# cydB Cytochrome bd-I ubiquinol oxidase subunit 2 in Escherichia coli

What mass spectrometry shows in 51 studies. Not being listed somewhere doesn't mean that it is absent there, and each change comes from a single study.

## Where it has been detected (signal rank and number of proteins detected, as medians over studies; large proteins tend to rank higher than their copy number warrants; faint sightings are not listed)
* cultured cells (Escherichia coli with Escherichia phage hildybeyeler) | rank 310 of 2400 (1 study)
* biofilm | rank 590 of 2100 (2 studies, 300 to 880)
* cultured cells | rank 670 of 1900 (40 studies, middle half 380 to 920)
* cultured cells (Escherichia coli with Piromyces finnis) | rank 640 of 1600 (1 study)
* cultured cells (Escherichia coli with Escherichia virus T7) | rank 1800 of 2700 (1 study)

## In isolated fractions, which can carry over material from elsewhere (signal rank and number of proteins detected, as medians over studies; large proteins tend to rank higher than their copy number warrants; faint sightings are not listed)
* cultured cells, Tris/Triton X-100-soluble fraction | rank 84 of 820 (1 study)
* cultured cells, Tris/SDS-soluble fraction | rank 84 of 650 (1 study)
* cultured cells, insoluble fraction | rank 150 of 1900 (1 study)
* cultured cells, inclusion bodies | rank 140 of 1100 (1 study)
* cultured cells, 50S ribosomal particles | rank 160 of 860 (1 study)
* cultured cells, membranes | rank 220 of 1600 (2 studies, 120 to 310)
* cultured cells, membrane vesicles, gradient fraction 4 | rank 250 of 2000 (1 study)
* cultured cells, membrane vesicles, gradient fraction 5 | rank 260 of 2000 (1 study)
* cultured cells, membrane vesicles, gradient fraction 3 | rank 260 of 1600 (1 study)
* cultured cells, protein aggregates | rank 320 of 2400 (1 study)
* cultured cells, membrane vesicles, gradient fraction 6 | rank 310 of 2000 (1 study)
* cultured cells, membrane vesicles, gradient fraction 7 | rank 360 of 2000 (1 study)
* cultured cells, 40S particles | rank 270 of 1000 (1 study)
* cultured cells, membrane vesicles, gradient fraction 11 | rank 420 of 1900 (1 study)
* cultured cells, membrane vesicles, gradient fraction 8 | rank 480 of 2000 (1 study)

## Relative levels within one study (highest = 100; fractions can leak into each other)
* fractions of cultured cells: membrane vesicles, gradient fraction 4 100, membrane vesicles, gradient fraction 5 88, membrane vesicles, gradient fraction 3 86, membranes 70, down to membrane vesicles 41
* fractions of cultured cells: Tris/Triton X-100-soluble fraction 100, Tris/SDS-soluble fraction 86

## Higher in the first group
* Escherichia coli W3110 Δrha cells carrying a rhamnose-inducible expression vector, grown in LB | periplasmic hGH production (DsbA signal peptide) vs empty vector | quantified only in DsbA-hGH (n=3)
* Escherichia coli W3110 Δrha cells carrying a rhamnose-inducible expression vector, grown in LB | periplasmic hGH production (Hbp signal peptide) vs empty vector | quantified only in Hbp-hGH (n=3)
* Escherichia coli W3110 Δrha cells carrying a rhamnose-inducible expression vector, grown in LB | periplasmic hGH production (OmpA signal peptide) vs empty vector | quantified only in OmpA-hGH (n=3)
* Escherichia coli W3110 Δrha cells carrying a rhamnose-inducible expression vector, grown in LB | periplasmic hGH production (PhoA signal peptide) vs empty vector | quantified only in PhoA-hGH (n=3)
* uropathogenic Escherichia coli CFT073 cells grown in MOPS glucose minimal medium | fur ryhB double deletion vs wild type, aerobic growth | 1.8-fold (n=3)
* Escherichia coli K-12 MG1655 cultures | lon E240K suppressor vs rnpA49 parent, both at 30 C | 1.5-fold (n=2)
* cultured Escherichia coli K-12 MG1655 cells grown in LB broth | lyophilized vs flash-frozen cell pellets before bead-beating | 5.5-fold (n=5)
* engineered E. coli strain MX203 cultures | 0.05 mM IPTG vs no IPTG, phaB plasmid | 1.8-fold (n=3)
* engineered E. coli strain MX203 cultures | 0.5 mM IPTG vs no IPTG, phaB plasmid | 1.6-fold (n=3)

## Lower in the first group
* Escherichia coli MG1655 cells grown in LB | dnaKJ deletion vs wild type | 1.9-fold (n=2)
* Escherichia coli MG1655 cells grown in LB | dnaKJ and lon deletion vs wild type | 1.9-fold (n=2)
* Escherichia coli K-12 MG1655 cells grown in MOPS glucose minimal medium | aerobic vs anaerobic growth, wild type | 6.5-fold (n=3)
* Escherichia coli K-12 cells growing in LB | 90 min outgrowth vs stationary phase (0 min) | 6.3-fold (n=2)
* Escherichia coli ATCC 25922 grown to early stationary phase in Mueller-Hinton broth | nitroxoline-resistant mutant M10 vs wild type | 3.1-fold (n=4)
* Escherichia coli ATCC 25922 cells grown in LB to early stationary phase | corramycin (0.125x MIC) vs DMSO | 2.3-fold (n=4)
* Escherichia coli BW25113 cells grown in Mueller Hinton broth, exponential phase | tolC ybjP double deletion vs wild type, exponential phase | 1.6-fold (n=3)
* soluble fraction of E. coli delta metC cells grown in minimal medium to stationary phase | Resc4 expression vs natural metC expression | 2.1-fold (n=3)

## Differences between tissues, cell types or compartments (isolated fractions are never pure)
* Escherichia coli K-12 MG1655 cells grown in LB to early stationary phase | Tris/Triton X-100-soluble fraction vs Tris-soluble fraction | quantified only in Triton-soluble (n=3)
* Escherichia coli K-12 MG1655 cells grown in LB to early stationary phase | Tris/SDS-soluble fraction vs Tris-soluble fraction | quantified only in SDS-soluble (n=3)